**Uncharacterized protein C576.02 (SPCC576.02), Schizosaccharomyces pombe [O74886]**

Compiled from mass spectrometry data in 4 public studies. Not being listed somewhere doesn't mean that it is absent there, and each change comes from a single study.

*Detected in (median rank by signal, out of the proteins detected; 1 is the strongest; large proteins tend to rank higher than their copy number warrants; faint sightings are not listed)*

cultured cells: rank 1500 of 3000 (2 studies, 1100 to 1800)

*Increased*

phosphate-free medium for 4 h vs before starvation — Schizosaccharomyces pombe whole-cell lysates — 1.4x
phosphate-free medium for 8 h vs before starvation — Schizosaccharomyces pombe whole-cell lysates — 1.6x
phosphate-free medium for 12 h vs before starvation — Schizosaccharomyces pombe whole-cell lysates — 1.6x
phosphate-free medium for 24 h vs before starvation — Schizosaccharomyces pombe whole-cell lysates — 1.3x
phosphate starvation for 12 h vs phosphate-replete medium — culture medium of Schizosaccharomyces pombe cells grown in defined synthetic medium for 12 h — 6.4x (n=3)